**Equus caballus Pre-mRNA-processing factor 19 (PRPF19)**

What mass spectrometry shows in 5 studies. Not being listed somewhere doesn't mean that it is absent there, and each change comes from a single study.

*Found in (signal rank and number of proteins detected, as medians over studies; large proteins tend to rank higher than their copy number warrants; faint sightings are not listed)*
superficial digital flexor tendon | rank 880 of 4600 (1 study)
common digital extensor tendon | rank 840 of 3800 (1 study)
deep digital flexor tendon | rank 980 of 3900 (1 study)
endometrium | rank 750 of 2000 (1 study)
myofibroblasts | rank 1300 of 3200 (1 study)
articular cartilage | rank 1300 of 3000 (1 study)
right atrium | rank 2000 of 4800 (1 study)
left atrium | rank 1900 of 4500 (1 study)
right ventricle | rank 2000 of 4600 (1 study)
left ventricle | rank 2100 of 4500 (1 study)